CL 18:1_16:1_16:1_18:1

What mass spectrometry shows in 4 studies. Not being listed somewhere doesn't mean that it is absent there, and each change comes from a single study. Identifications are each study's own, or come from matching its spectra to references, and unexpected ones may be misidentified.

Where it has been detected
- A549 cells (Homo sapiens)  1 study
- LS174T cells (Homo sapiens)  1 study
- MIA PaCa-2 cells (Homo sapiens)  1 study
- RCC4 cells (Homo sapiens)  1 study
- bone marrow-derived macrophages (Mus musculus)  1 study